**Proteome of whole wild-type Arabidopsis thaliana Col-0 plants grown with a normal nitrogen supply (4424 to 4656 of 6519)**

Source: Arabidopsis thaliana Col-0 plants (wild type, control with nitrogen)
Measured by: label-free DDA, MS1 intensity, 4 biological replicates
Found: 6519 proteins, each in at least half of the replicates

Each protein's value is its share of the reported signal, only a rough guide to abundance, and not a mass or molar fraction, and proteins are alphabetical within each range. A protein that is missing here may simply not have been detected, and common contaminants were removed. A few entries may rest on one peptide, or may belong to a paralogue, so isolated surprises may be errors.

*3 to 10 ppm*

| gene | description |
| --- | --- |
| ABCC3 | ABC transporter C family member 3 |
| ACT | Agmatine coumaroyltransferase |
| AGAL2 | Alpha-galactosidase 2 |
| AGM1 | Arabinogalactan O-methyltransferase 1 |
| AKR4C9 | NADPH-dependent aldo-keto reductase, chloroplastic |
| ALKBH1A | DNA N(6)-methyladenine demethylase ALKBH1A |
| ALPHAC-AD | AP-2 complex subunit alpha-2 |
| AMSH3 | AMSH-like ubiquitin thioesterase 3 |
| ARP3 | Actin-related protein 3 |
| ASN1 | Asparagine synthetase [glutamine-hydrolyzing] 1 |
| At1g02020 | Nitroreductase family protein |
| At1g02335 | Germin-like protein subfamily 2 member 2 |
| At1g02370 | Pentatricopeptide repeat-containing protein At1g02370, mitochondrial |
| At1g02870 | Nucleolar protein 16 |
| AT1G04130.1 | tetratricopeptide repeat 2 |
| At1g04700 | PB1 domain-containing protein tyrosine kinase |
| At1g07210 | Small ribosomal subunit protein bS18c |
| At1g08880 | Probable histone H2AXa |
| At1g10490 | RNA cytidine acetyltransferase 1 |
| At1g11820 | Glucan endo-1,3-beta-glucosidase 1 |
| At1g13730 | At1g13730 |
| At1g16790 | At1g16790 |
| At1g19530 | RGA Target 1 |
| At1g23205 | (thale cress) hypothetical protein |
| AT1G24340.1 | EMBRYO DEFECTIVE 260, EMBRYO DEFECTIVE 2421 |
| At1g29030 | Apoptosis inhibitory protein 5 (API5) |
| At1g29850 | Programmed Cell Death protein 5 |
| At1g29980 | Uncharacterized protein T1P2.9 |
| At1g30540 | GlcNAc kinase |
| At1g41830 | SKU5-similar 6, SKU5 SIMILAR 6 |
| At1g44920 | T12C22.21 protein |
| At1g48110 | evolutionarily conserved C-terminal region 7 |
| At1g49140 | NADH dehydrogenase [ubiquinone] 1 beta subcomplex subunit 10-A |
| AT1G51850.2 | stress induced factor 2 |
| At1g56220 | Dormancy-associated protein homolog 3 |
| At1g58190 | receptor like protein 9 |
| At1g62850 | Class I peptide chain release factor |
| At1g65020 | At1g65020 |
| AT1G67580.2 | CYCLIN-DEPENDENT KINASE G2 |
| At1g69030 | BSD domain-containing protein |
| At1g70380 | Putative F-box protein At1g70380 |
| At1g71070 | At1g71070/F23N20_6 |
| AT1G75388.1 | conserved peptide upstream open reading frame 5 |
| At1g76200 | NADH dehydrogenase [ubiquinone] 1 beta subcomplex subunit 2 |
| At1g77540 | Acetyltransferase At1g77540 |
| At1g77930 | DNA J protein C65 |
| At1g79390 | (thale cress) hypothetical protein |
| At1g80930 | At1g80930/F23A5_23 |
| At2g03980 | GDSL esterase/lipase At2g03980 |
| At2g16460 | Uncharacterized protein |
| At2g16930 | 50S ribosomal protein L27 |
| At2g18900 | Uncharacterized protein At2g18900 |
| At2g28430 | At2g28430/T1B3.5 |
| At2g29300 | Tropinone reductase homolog At2g29300 |
| At2g30710 | Expressed protein |
| At2g30720 | Uncharacterized protein At2g30720 |
| At2g33600 | CCR(Cinnamoyl coA:NADP oxidoreductase)-like 2 |
| At2g33630 | 3-beta hydroxysteroid dehydrogenase/isomerase domain-containing protein |
| At2g35830 | AT2G35830 protein |
| At2g38610 | KH domain-containing protein At2g38610 |
| AT2G40316.1 |  |
| At2g43180 | Phosphoenolpyruvate carboxylase family protein |
| AT2G46890 | Oxidoreductase |
| At3g01930 | Major facilitator superfamily protein |
| At3g06320 | 50S ribosomal protein L33, chloroplastic |
| At3g08910 | J domain-containing protein |
| At3g09210 | plastid transcriptionally active 13 |
| At3g12010 | C18orf8 |
| AT3G13180.1 | tRNA methyltransferase 4e |
| At3g13845 | (thale cress) hypothetical protein |
| At3g13882 | Large ribosomal subunit protein bL34m |
| AT3G15480.1 |  |
| At3g15680 | At3g15680 |
| AT3G18035.1 |  |
| At3g18230 | Uncharacterized protein At3g18230 |
| At3g18410 | NADH dehydrogenase [ubiquinone] 1 beta subcomplex subunit 10-B |
| At3g19240 | DEFECTIVE EMBRYO AND MERISTEMS 2 |
| At3g19810 | Large ribosomal RNA subunit accumulation protein YCED homolog 1, chloroplastic |
| At3g20720 | Amino-terminal region of chorein |
| At3g20920 | Translocation protein SEC62 |
| At3g23450 | Uncharacterized protein At3g23450 |
| At3g58530 | F-box protein At3g58530 |
| AT3G58676.1 | unknown protein |
| At3g61520 | Pentatricopeptide repeat-containing protein At3g61520, mitochondrial |
| At3g63260 | non-specific serine/threonine protein kinase |
| At4g01290 | Conserved Binding of eIF4E 1 |
| At4g03120 | U1 small nuclear ribonucleoprotein C |
| At4g12340 | AT4g12340/T4C9_180 |
| At4g12390 | pectin methylesterase inhibitor 1 |
| At4g18970 | GDSL esterase/lipase At4g18970 |
| At4g22490 | RCc3-like protein |
| At4g24175 | Uncharacterized protein |
| At4g24730 | Manganese-dependent ADP-ribose/CDP-alcohol diphosphatase |
| At4g25620 | At4g25620 |
| At4g27340 | tRNA (guanine(37)-N(1))-methyltransferase 2 |
| AT4G32210.1 | succinate dehydrogenase 3-2 |
| At4g34480 | Glucan endo-1,3-beta-glucosidase 7 |
| At4g39680 | SAP domain-containing protein |
| AT4G39960.2 | DNA J protein A5 |
| At5g04440 | (thale cress) hypothetical protein |
| AT5G05520.1 |  |
| At5g05990 | AT5g05990/K18J17_19 |
| At5g08160 | serine/threonine protein kinase 3 |
| At5g13260 | Coiled-coil domain-containing protein SCD2 |
| At5g20660 | Zn-dependent exopeptidases superfamily protein |
| At5g22320 | Leucine-rich repeat (LRR) family protein |
| At5g27970 | ARM repeat superfamily protein |
| At5g37190 | COP1-interacting protein 4 |
| AT5G39690.1 | NAC domain containing protein 93 |
| AT5G40510.2 |  |
| At5g45160 | Protein ROOT HAIR DEFECTIVE 3 homolog 2 |
| At5g48440 | FAD-dependent oxidoreductase domain-containing protein 1 |
| At5g49930 | embryo defective 1441 |
| AT5G50460.1 |  |
| At5g52960 | (thale cress) hypothetical protein |
| At5g57040 | Glyoxalase I-Like |
| At5g59960 | K-stimulated pyrophosphate-energized sodium pump protein |
| At5g67130 | PI-PLC X domain-containing protein At5g67130 |
| AZI1 | pEARLI1-like lipid transfer protein 1 |
| B'ETA | Serine/threonine protein phosphatase 2A 59 kDa regulatory subunit B' eta isoform |
| BET11 | Bet1-like SNARE 1-1 |
| BHLH125 | Transcription factor bHLH125 |
| BIG1 | Brefeldin A-inhibited guanine nucleotide-exchange protein 1 |
| BSK6 | Serine/threonine-protein kinase BSK6 |
| CAMTA3 | Calmodulin-binding transcription activator 3 |
| CBP60B | Calmodulin-binding protein 60 B |
| CDKF-1 | Cyclin-dependent kinase F-1 |
| CID3 | Polyadenylate-binding protein-interacting protein 3 |
| CKA3 | Casein kinase II subunit alpha-3 |
| CM2 | Chorismate mutase 2 |
| CML42 | Calcium-binding protein CML42 |
| CML49 | Probable calcium-binding protein CML49 |
| COG2 | Conserved oligomeric Golgi complex subunit 2 |
| CRD | 12S seed storage protein CRD |
| CuAOgamma2 | Amine oxidase [copper-containing] gamma 2 |
| CYP71A12 | Cytochrome P450 71A12 |
| CytHPPK/DHPS | Folate synthesis bifunctional protein |
| DBR1 | Lariat debranching enzyme |
| DCL | Protein DCL homolog, chloroplastic |
| DGD2 | Digalactosyldiacylglycerol synthase 2, chloroplastic |
| DIR14 | Dirigent protein 14 |
| DRM1 | Dormancy-associated protein 1 |
| DRMH1 | Dormancy-associated protein homolog 1 |
| ERABP1 | Auxin-binding protein 1 |
| FACE1 | CAAX prenyl protease 1 homolog |
| FATA | Oleoyl-acyl carrier protein thioesterase 1, chloroplastic |
| FAX1 | Protein FATTY ACID EXPORT 1, chloroplastic |
| FHY1 | Flavin mononucleotide hydrolase 1, chloroplatic |
| FIS1B | Mitochondrial fission 1 protein B |
| FOLB2 | Dihydroneopterin aldolase 2 |
| FUT10 | Putative fucosyltransferase 10 |
| GALT3 | Hydroxyproline O-galactosyltransferase GALT3 |
| GBSS1 | Granule-bound starch synthase 1, chloroplastic/amyloplastic |
| GN | ARF guanine-nucleotide exchange factor GNOM |
| GPAT9 | Glycerol-3-phosphate acyltransferase 9 |
| HRD3A | ERAD-associated E3 ubiquitin-protein ligase component HRD3A |
| IF3-4 | Translation initiation factor IF3-4, chloroplastic |
| IPS2 | Inositol-3-phosphate synthase isozyme 2 |
| IQD2 | Protein IQ-DOMAIN 2 |
| ISA2 | Isoamylase 2, chloroplastic |
| KDSB | 3-deoxy-manno-octulosonate cytidylyltransferase, mitochondrial |
| KTI12 | Protein KTI12 homolog |
| LARP1C | La-related protein 1C |
| LPCAT1 | Lysophospholipid acyltransferase 1 |
| LSM1B | Sm-like protein LSM1B |
| MAD2 | Mitotic spindle checkpoint protein MAD2 |
| matK | Maturase K |
| MCM6 | DNA replication licensing factor MCM6 |
| MED25 | Mediator of RNA polymerase II transcription subunit 25 |
| MIRO2 | Mitochondrial Rho GTPase 2 |
| MO2 | Monooxygenase 2 |
| MTX1 | Mitochondrial outer membrane import complex protein METAXIN |
| NIH | DExH-box ATP-dependent RNA helicase DExH2 |
| NOP2C | rRNA (cytosine-C(5))-methyltransferase NOP2C |
| NPF8.1 | Protein NRT1/ PTR FAMILY 8.1 |
| NRPB11 | DNA-directed RNA polymerases II, IV and V subunit 11 |
| OPR2 | 12-oxophytodienoate reductase 2 |
| ORC2 | Origin of replication complex subunit 2 |
| PAE5 | Pectin acetylesterase 5 |
| PDIL5-1 | Protein disulfide-isomerase 5-1 |
| PER16 | Peroxidase 16 |
| PER42 | Peroxidase 42 |
| PEX11D | Peroxisomal membrane protein 11D |
| PEX19-1 | Peroxisome biogenesis protein 19-1 |
| PHOX3 | Protein PHOX3 |
| PIMT1 | Protein-L-isoaspartate O-methyltransferase 1 |
| PIRL4 | Plant intracellular Ras-group-related LRR protein 4 |
| POSF21 | Probable transcription factor PosF21 |
| PRA1B4 | PRA1 family protein B4 |
| PRIN2 | Protein PLASTID REDOX INSENSITIVE 2, chloroplastic |
| PRMT12 | Probable protein arginine N-methyltransferase 1.2 |
| psbL | Photosystem II reaction center protein L |
| PTI12 | PTI1-like tyrosine-protein kinase 2 |
| PUB4 | U-box domain-containing protein 4 |
| PUB5 | U-box domain-containing protein 5 |
| PUB58 | Putative U-box domain-containing protein 58 |
| RABA5D | Ras-related protein RABA5d |
| RABB1B | Ras-related protein RABB1b |
| RAR1 | Cysteine and histidine-rich domain-containing protein RAR1 |
| RER1 | Protein RETICULATA-RELATED 1, chloroplastic |
| RFC3 | Replication factor C subunit 3 |
| RGP3 | UDP-arabinopyranose mutase 3 |
| RH5 | DEAD-box ATP-dependent RNA helicase 5 |
| RLP19 | Receptor-like protein 19 |
| RNU1 | U1 small nuclear ribonucleoprotein 70 kDa |
| RPL2-C | Large ribosomal subunit protein uL2my, C-terminal part |
| RPS2D | Small ribosomal subunit protein uS5w |
| RPSaB | Small ribosomal subunit protein uS2y |
| RPT2 | Root phototropism protein 2 |
| RPT5B | 26S proteasome regulatory subunit 6A homolog B |
| RS2Z32 | Serine/arginine-rich splicing factor RS2Z32 |
| SBT1.6 | Subtilisin-like protease SBT1.6 |
| SBT4.12 | Subtilisin-like protease SBT4.12 |
| SCL30 | Serine/arginine-rich SC35-like splicing factor SCL30 |
| SPP3A | Probable sucrose-phosphatase 3a |
| SR30 | Serine/arginine-rich splicing factor SR30 |
| SRPP | Protein SEED AND ROOT HAIR PROTECTIVE PROTEIN |
| SUC2 | Sucrose transport protein SUC2 |
| TGD3 | Protein TRIGALACTOSYLDIACYLGLYCEROL 3, chloroplastic |
| TIC100 | Protein TIC 100 |
| TIC21 | Protein TIC 21, chloroplastic |
| TOM7-1 | Mitochondrial import receptor subunit TOM7-1 |
| TPR1 | Topless-related protein 1 |
| TPR2 | Topless-related protein 2 |
| UGT73B3 | UDP-glycosyltransferase 73B3 |
| URE | Urease |
| VHA-E3 | V-type proton ATPase subunit E3 |
| VPS18 | Vacuolar sorting protein 18 |
| VPS33 | Vacuolar protein-sorting-associated protein 33 homolog |
| VPS36 | Vacuolar protein sorting-associated protein 36 |
| VPS60-2 | Vacuolar protein sorting-associated protein 60.2 |
| YLS8 | Thioredoxin-like protein YLS8 |
| ZYP1B | Synaptonemal complex protein 2 |